**DL4005W (Dynein light chain), Arabidopsis thaliana**

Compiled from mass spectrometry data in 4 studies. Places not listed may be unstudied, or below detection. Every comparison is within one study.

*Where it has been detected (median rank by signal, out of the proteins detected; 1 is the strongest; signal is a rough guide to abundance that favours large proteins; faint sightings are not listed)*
• seed  no. 1600 of 7800 (1 study)
• whole plant  no. 3000 of 10000 (1 study)

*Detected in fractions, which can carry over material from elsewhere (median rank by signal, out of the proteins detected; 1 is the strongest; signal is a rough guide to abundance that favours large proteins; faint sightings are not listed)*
• seed, monosomes  no. 1100 of 6300 (1 study)
• seed, polysomes  no. 1100 of 5300 (1 study)

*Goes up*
• Cvi-0 vs Col-0, imbibed seeds, monosomal fraction [seeds of Arabidopsis thaliana accession Cvi-0 vs seeds of Arabidopsis thaliana accession Col-0]: 2.9-fold (n=3)
• Cvi-0 vs Col-0, imbibed seeds, polysomal fraction [seeds of Arabidopsis thaliana accession Cvi-0 vs seeds of Arabidopsis thaliana accession Col-0]: 2.7-fold (n=3)

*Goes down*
• imbibed (48 h) vs freshly harvested seeds, polysomal fraction [seeds of Arabidopsis thaliana accession Col-0]: 8.3-fold (n=3)

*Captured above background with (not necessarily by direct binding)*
• SPL-GFP anti-GFP pull-down vs input [anti-GFP pull-downs from nuclear extracts of induced inflorescences of Arabidopsis thaliana pSPL:SPL-GFP pAP1:AP1-GR ap1 cal plants at 9 days after induction vs nuclear extracts of induced inflorescences of Arabidopsis thaliana pSPL:SPL-GFP pAP1:AP1-GR ap1 cal plants at 9 days after induction]: quantified only in SPL-GFP IP (n=4)